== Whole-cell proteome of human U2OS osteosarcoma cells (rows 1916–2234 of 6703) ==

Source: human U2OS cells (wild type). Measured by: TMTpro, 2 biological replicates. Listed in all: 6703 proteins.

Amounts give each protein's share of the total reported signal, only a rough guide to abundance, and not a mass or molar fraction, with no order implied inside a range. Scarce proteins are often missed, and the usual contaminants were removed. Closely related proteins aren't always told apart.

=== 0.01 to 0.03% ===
  AAK1
  ABCF3
  ABHD10
  ACBD3
  AIDA
  AKAP13
  AKR7A2
  ALDH3A2
  ALYREF
  ANKFY1
  ANKRD28
  AP2S1
  AP3M1
  APOBEC3C
  APTX
  AREL1
  ARF1
  ARF6
  ARFGAP2
  ARHGAP17
  ARL3
  ARMH3
  ARPC1A
  ARPIN
  ATAD3A
  ATG16L1
  ATL1
  ATL2
  ATP5PB
  ATP6V1H
  AUP1
  BAIAP2L1
  BCAP29
  BIN1
  BNIP1
  BPNT2
  BRAT1
  BUB1B
  BUB3
  CACYBP
  CBX3
  CBX5
  CCDC25
  CCDC47
  CCDC86
  CCDC88A
  CETN2
  CFDP1
  CISD2
  CLPB
  CNBP
  CNPY2
  COG5
  COIL
  COMMD4
  COPS3
  COQ8B
  CORO7
  CPD
  CPSF7
  CRYZL1
  CSTF2
  CTCF
  CTNNAL1
  CYP20A1
  DAGLB
  DAP
  DCK
  DDX51
  DDX54
  DDX56
  DFFA
  DHX36
  DHX37
  DIP2B
  DLG5
  DLGAP4
  DNAJC11
  DRG2
  DSG2
  DUT
  EARS2
  EEF1A2
  EIF1AX
  EIF2B2
  EIF2B4
  EIF3K
  EIF4B
  ELAC2
  ELOB
  ENY2
  ETHE1
  EXOC3
  EXOSC2
  FAF2
  FAM114A2
  FAT1
  FDPS
  FNBP1L
  FNTA
  G3BP2
  GALE
  GALNT7
  GAR1
  GEMIN4
  GINS4
  GLG1
  GNA13
  GOLGA2
  GOLIM4
  GPC4
  GPS1
  GSTM4
  HDGFL3
  HERC2
  HINT1
  HPRT1
  HTATIP2
  ITGA5
  ITGA6
  ITGB5
  ITM2C
  IVD
  KIF14
  KIF3A
  KLC2
  KPNA3
  KYAT3
  LAMP1
  LAMTOR5
  LARS2
  LIMS1
  LPCAT3
  LYAR
  MACROH2A2
  MAD2L1
  MAP2K4
  MAPKAPK2
  MED17
  MFN2
  MIF
  MIPEP
  MMS22L
  MOB4
  MPC2
  MPI
  MRPL15
  MRPL37
  MRPS10
  MRPS22
  MT-CO2
  MYG1
  MYH15
  MYO5A
  NAA50
  NACA
  NCLN
  NDUFA9
  NDUFAF7
  NEDD1
  NELFCD
  NELFE
  NFKB2
  NFS1
  NFU1
  NHP2
  NME7
  NOA1
  NT5C
  NT5C3A
  NUB1
  NUDT9
  NUP210
  NUP43
  OGDHL
  PAF1
  PALS1
  PANX1
  PARN
  PDCD4
  PDLIM5
  PDXDC1
  PDXK
  PELP1
  PHF6
  PIEZO1
  PITRM1
  PLEKHG3
  PNKP
  POLR1B
  POLR1C
  POLR1G
  POLR2C
  POLR2D
  POLR2J
  PPIL2
  PPM1B
  PPM1F
  PPP1R10
  PPP1R18
  PPP2R1B
  PQBP1
  PRAF2
  PREPL
  PRKAR1A
  PRKCA
  PRORP
  PRPF38B
  PRPF4
  PRRC2A
  PSMA4
  PSMB2
  PSMD5
  PURA
  PVALB
  QNG1
  QSER1
  RAC1
  RAD21
  RB1CC1
  RBM17
  RBM26
  RBM27
  RBM34
  RDH11
  REPS1
  RETSAT
  REXO4
  RIPK1
  RMDN1
  RPL27
  RPS15
  RPS20
  RRAS2
  RSBN1L
  RTCA
  S100A13
  SCAF1
  SCAF8
  SCCPDH
  SEC23B
  SEC24D
  SEH1L
  SEL1L
  SEPHS1
  SEPTIN6
  SF1
  SF3A2
  SH3BGRL
  SHCBP1
  SHMT1
  SLC2A1
  SLC7A5
  SMARCAD1
  SMC5
  SMG8
  SMPD4
  SNRPB
  SNRPG
  SNTB2
  SNW1
  SNX17
  SPATS2
  SPC25
  SRSF3
  SRSF5
  SSBP1
  SSR1
  STK38
  STXBP3
  SUN2
  SYNE1
  TAB1
  TAF15
  TAX1BP1
  TBC1D15
  TCP11L1
  TECR
  TELO2
  TFIP11
  THOC5
  THOP1
  TIAL1
  TIMP1
  TLN2
  TMED9
  TMF1
  TMPO
  TOLLIP
  TPD52L2
  TPM4
  TRAPPC3
  TRIP10
  TSNAX
  TSR1
  TTC1
  TXNDC17
  UBE4A
  UBL7
  UHRF1
  USP28
  VARS2
  VKORC1L1
  VPS16
  VPS29
  VPS35L
  VRK1
  WASHC4
  WDR18
  XRCC1
  YTHDF1
  ZC3H11A
  ZC3HAV1
  ZMYM2
  ZMYND8
  ZNF512
  ZNF518B
  ZRANB2
  ZZEF1